== mscR, S-nitrosomycothiol reductase MscR, Mycobacterium tuberculosis [O53533] ==

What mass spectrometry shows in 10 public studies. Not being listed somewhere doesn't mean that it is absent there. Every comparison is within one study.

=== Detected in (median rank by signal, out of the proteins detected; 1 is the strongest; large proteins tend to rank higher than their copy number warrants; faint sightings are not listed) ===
* cultured cells | no. 840 of 2100 (10 studies, middle half 600 to 1100)

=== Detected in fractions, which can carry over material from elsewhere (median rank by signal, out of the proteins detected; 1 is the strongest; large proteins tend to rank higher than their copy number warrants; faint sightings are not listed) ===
* cultured cells, culture medium | no. 220 of 780 (1 study)

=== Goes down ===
* zinc-limited vs zinc-replete medium — Mycobacterium tuberculosis H37Rv cultures in Sauton's medium — 2.9x (n=3)